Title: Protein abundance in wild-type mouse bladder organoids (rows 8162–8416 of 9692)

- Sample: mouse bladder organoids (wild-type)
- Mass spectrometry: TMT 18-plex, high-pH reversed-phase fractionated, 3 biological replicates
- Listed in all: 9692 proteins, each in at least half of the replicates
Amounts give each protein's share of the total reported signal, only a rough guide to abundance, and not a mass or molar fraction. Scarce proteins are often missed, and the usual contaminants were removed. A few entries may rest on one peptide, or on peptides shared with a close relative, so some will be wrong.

rank,gene,accession,abundance (ppm)
8162,Pdzrn3,A0A5F8MPS6,2.4
8163,Mterf4,Q8BVN4,2.4
8164,Nipa1,Q8BHK1,2.4
8165,Iqgap2,Q3UQ44,2.4
8166,Mroh6,V9GX81,2.4
8167,Prss8,Q99L44,2.4
8168,Pomt1,Q8R2R1,2.4
8169,Mtrf1l,Q8BJU9,2.4
8170,Mid2,B1AVF5,2.4
8171,Gon7,P0C8B4,2.4
8172,Adap1,E9PY16,2.4
8173,Dusp11,Q6NXK5,2.4
8174,Dhrs11,Q3U0B3,2.4
8175,Mlxip,G5E8D8,2.4
8176,Slc37a4,A0A1L1SUI3,2.4
8177,Elf4,Q9Z2U4,2.4
8178,Auts2,E9PZ86,2.4
8179,Wdfy1,E9Q4P1,2.4
8180,Irf4,Q64287,2.4
8181,Epc1,Q8C9X6,2.4
8182,Lca5,G5E886,2.4
8183,B830017H08Rik,A0A494B8W6,2.4
8184,Selenom,Q8VHC3,2.4
8185,Zbtb14,Q08376,2.4
8186,Cenpk,A0A0R4J037,2.4
8187,Ttll1,Q91V51,2.4
8188,Gpbp1l1,Q6NZP2,2.3
8189,Ube3d,Q8BX13,2.3
8190,Zfp930,F6YAM1,2.3
8191,Cflar,O35732,2.3
8192,Sirt6,P59941,2.3
8193,Cdc14b,A0A1Y7VJB9,2.3
8194,Ern1,Q9EQY0,2.3
8195,Dgcr6,Q3TV71,2.3
8196,Dusp14,Q9JLY7,2.3
8197,Gm28042,B7ZCM9,2.3
8198,Large1,Q9Z1M7,2.3
8199,Tesk2,Q8VCT9,2.3
8200,Trmt13,Q8BYH3,2.3
8201,Toporsl,Q9D2F8,2.3
8202,Tmem134,A0A7N9VSS0,2.3
8203,Dmac1,Q9CQ00,2.3
8204,Zfp953,Q3UPV7,2.3
8205,Fibin,Q9CQS3,2.3
8206,Mpz,A0A5F8MPM4,2.3
8207,Anks3,Q9CZK6,2.3
8208,Crim1,Q9JLL0,2.3
8209,Fam20a,Q8CID3,2.3
8210,Cgas,Q8C6L5,2.3
8211,Msrb1,Q9JLC3,2.3
8212,Csnk1e,Q9JMK2,2.3
8213,Dpagt1,P42867,2.3
8214,Gsta5,E9Q6L7,2.3
8215,Antxr1,A0A0N4SV16,2.3
8216,Thnsl2,Q80W22,2.3
8217,Rapgef3,E9Q2E5,2.3
8218,Ccdc18,Q640L5,2.3
8219,Plxdc2,B1AY86,2.3
8220,Igf2bp3,Q9CPN8,2.3
8221,Rpain,Q0PL79,2.3
8222,Jade2,A2AA59,2.3
8223,Odad3,A0A0R4J1K3,2.3
8224,Agpat4,Q8K4X7,2.3
8225,Nupr1,Q9WTK0,2.3
8226,Tnr,Q8BYI9,2.3
8227,Tmem175,Q9CXY1,2.3
8228,Sema5a,Q3UPZ0,2.3
8229,Cd68,P31996,2.3
8230,Rab30,Q923S9,2.3
8231,Nopchap1,Q9CX66,2.3
8232,Shpk,Q9D5J6,2.3
8233,F2rl1,P55086,2.3
8234,Mex3d,D3YTR3,2.3
8235,Kank2,Q8BX02,2.3
8236,Tle4,F6ZBY9,2.3
8237,Cldn8,Q9Z260,2.3
8238,Ifngr1,P15261,2.3
8239,Cyb5d2,Q5SSH8,2.3
8240,Chtf8,P0CG15,2.3
8241,Fbxo10,Q7TQF2,2.3
8242,Usp37,Q8C0R0,2.2
8243,Fbxw2,Q60584,2.2
8244,Ccp110,Q7TSH4,2.2
8245,Grtp1,Q9D3N8,2.2
8246,Aox1,G3X8P9,2.2
8247,Hivep1,F8VPM9,2.2
8248,Stimate,Q3UF25,2.2
8249,Kctd20,B2KF11,2.2
8250,Ahi1,A0A1L1SQE2,2.2
8251,Zbtb22,Q9Z0G7,2.2
8252,Mtfr2,Q8VED8,2.2
8253,4930522L14Rik,E9QAG4,2.2
8254,Ppp2r3c,Q9JK24,2.2
8255,Polr2f,A0A2U3TZ54,2.2
8256,Srgap1,D3YZW1,2.2
8257,Neb,E9Q1W3,2.2
8258,Ifi203,E9QAN9,2.2
8259,Taf13,P61216,2.2
8260,Gng2,P63213,2.2
8261,Igsf8,G3UYZ1,2.2
8262,Entpd7,Q3TCT4,2.2
8263,Elovl6,Q920L5,2.2
8264,Txndc2,A0A3B2W416,2.2
8265,Acad12,D3Z7X0,2.2
8266,Rrad,Q6PGA2,2.2
8267,Klk14,Q8CGR5,2.2
8268,Copz2,Q9JHH9,2.2
8269,Zbtb5,Q7TQG0,2.2
8270,Daglb,Q91WC9,2.2
8271,Cep44,F7BA57,2.2
8272,Hs3st1,O35310,2.2
8273,4932415D10Rik,A0A1W2P6U8,2.2
8274,Alyref2,G3X9I4,2.2
8275,Tpcn2,A0A140LIA1,2.2
8276,Tbrg1,Q3UB74,2.2
8277,Grn,H3BJ90,2.1
8278,Ceacam19,Q3TQ88,2.1
8279,Trex2,Q9R1A9,2.1
8280,Chst11,Q9JME2,2.1
8281,Tsen15,Q8R3W5,2.1
8282,Cdr2l,A2A6T1,2.1
8283,Ap4s1,Q9WVL1,2.1
8284,Fut2,Q9JL27,2.1
8285,Mib2,Q8R516,2.1
8286,Adgrg1,Q8K209,2.1
8287,Nrxn1,Q9CS84,2.1
8288,Etv3,Q8R4Z4,2.1
8289,Dzip3,Q7TPV2,2.1
8290,Nrif1,Q923B3,2.1
8291,Usp26,Q99MX1,2.1
8292,Rcor2,Q8C796,2.1
8293,Cdk8,Q8R3L8,2.1
8294,Adtrp,A0A1Y7VMA9,2.1
8295,sp[13],sp[13],2.1
8296,Rnf187,A0A0J9YQM4,2.1
8297,Ly6g6c,Q9Z1Q4,2.1
8298,Kmt5b,Q3U8K7,2.1
8299,Pcdhb18,Q91Y02,2.1
8300,Syt4,P40749,2.1
8301,Dnase1l2,Q9D1G0,2.1
8302,Amer1,Q7TS75,2.1
8303,Rad54l,P70270,2.1
8304,Snapc5,Q8R2K7,2.1
8305,Ube2t,Q9CQ37,2.1
8306,Nfkbia,Q9Z1E3,2.1
8307,Slc30a4,O35149,2.1
8308,9930111J21Rik2,Q8CB10,2.1
8309,Asxl1,P59598,2.1
8310,Dolk,Q8R2Y3,2.1
8311,Macrod1,Q922B1,2.1
8312,Cryab,A0A1L1SRG5,2.1
8313,Ttc32,Q9DAC7,2.1
8314,Ttbk1,Q6PCN3,2.1
8315,Evc2,Q8K1G2,2.1
8316,Polr3gl,Q8R0C0,2.1
8317,Slc48a1,Q9D8M3,2.1
8318,Trdmt1,O55055,2.1
8319,Vdr,P48281,2.1
8320,Cnep1r1,Q3UJ81,2.1
8321,Ncoa7,A0A1L1SSS4,2.1
8322,Deup1,Q7M6Y5,2.1
8323,Bbs9,Q811G0,2.1
8324,Col22a1,F6TGL6,2
8325,Kctd11,A0A5K1VVR8,2
8326,Uqcr11,Q9CPX8,2
8327,Hr,Q61645,2
8328,Slc25a30,Q9CR58,2
8329,Fam234b,Q8BYI8,2
8330,Espn,B1AWQ4,2
8331,Id1,P20067,2
8332,Tshz1,Q5DTH5,2
8333,Dnmt3b,Q3KR45,2
8334,Senp5,Q6NXL6,2
8335,Tmem35b,A2A7U3,2
8336,Zfp61,Q923D1,2
8337,Tmem98,Q91X86,2
8338,A530032D15Rik,E9Q422,2
8339,Mt2,P02798,2
8340,Nmrk1,Q91W63,2
8341,Pllp,Q9DCU2,2
8342,Plagl2,Q925T4,2
8343,Spop,Q6ZWS8,2
8344,Gramd1a,A0A0J9YU69,2
8345,S100a8,P27005,2
8346,Sypl,D6RFU9,2
8347,Cenpc,P49452,2
8348,Crls1,Q80ZM8,2
8349,Stoml1,A0A0B4J1F1,2
8350,Tspan13,A0A1Y7VJ37,2
8351,Smim20,D3Z7Q2,2
8352,Oas1e,A0A0J9YV17,2
8353,Zan,E9PWQ7,2
8354,Zscan12,Q9Z1D7,2
8355,Gnal,Q66L47,2
8356,Rusc2,Q80U22,2
8357,Rnf168,E9PYW4,2
8358,Tmem141,F8WGV9,2
8359,S1pr2,A0A1L1ST05,2
8360,Thap4,Q6P3Z3,2
8361,Fbxo5,Q7TSG3,2
8362,Nol7,Q9D7Z3,2
8363,Tceal9,Q9DD24,2
8364,Dusp28,Q8BTR5,2
8365,Zfp664,E9QPD3,2
8366,Phactr1,A0A668KL56,2
8367,Zfp955b,L7N232,2
8368,Kifc3,E9PWU7,2
8369,Slc25a48,Q8BW66,2
8370,Rfwd3,Q8CIK8,2
8371,Inka1,Q9CX62,2
8372,Ccdc102a,Q3TMW1,1.9
8373,Hrob,Q32P12,1.9
8374,Pald1,A0A0R4J007,1.9
8375,Dcun1d4,Q8C5X2,1.9
8376,Nbdy,A0A0N4SUI7,1.9
8377,Ubox5,Q925F4,1.9
8378,Fbln1,Q08879,1.9
8379,Wdfy2,Q8BUB4,1.9
8380,Tmem67,E9QNI1,1.9
8381,Tuba3a,P05214,1.9
8382,Cand2,Q6ZQ73,1.9
8383,Kcnq1,P97414,1.9
8384,Ankrd9,D3Z2N1,1.9
8385,Gcm1,P70348,1.9
8386,Rpp25,Q91WE3,1.9
8387,Tmem223,Q9CQE2,1.9
8388,Tfb1m,Q8JZM0,1.9
8389,Fancf,E9Q5Z5,1.9
8390,Sirt4,Q8R216,1.9
8391,Csmd2,V9GX34,1.9
8392,Cul9,Q80TT8,1.9
8393,Mospd3,Q8BGG6,1.9
8394,Tasp1,Q8R1G1,1.9
8395,Sppl3,Q9CUS9,1.9
8396,Abhd17c,Q8VCV1,1.9
8397,Il10rb,Q8VHM7,1.9
8398,Creb1,Q62347,1.9
8399,Gm35315,A0A1B0GRI2,1.9
8400,Chic2,Q9D9G3,1.9
8401,Ska1,Q9CPV1,1.9
8402,Ltbp4,Q8K4G1,1.9
8403,Cyp4f16,Q99N17,1.9
8404,B4galt4,F2Z3X1,1.9
8405,Katnbl1,Q9CWJ3,1.9
8406,Cspg4b,F6RXI4,1.9
8407,Elovl7,Q9D2Y9,1.9
8408,Akna,Q80VW7,1.9
8409,Spns2,Q91VM4,1.9
8410,Pcnx2,Q5DU28,1.9
8411,Slco1a1,Q9QXZ6,1.9
8412,Hmcn1,D3YXG0,1.9
8413,Ttc22,Q8C159,1.9
8414,Dclre1c,Q8K4J0,1.9
8415,Hoxb7,P09024,1.9
8416,Acnat2,Q8BGG9,1.9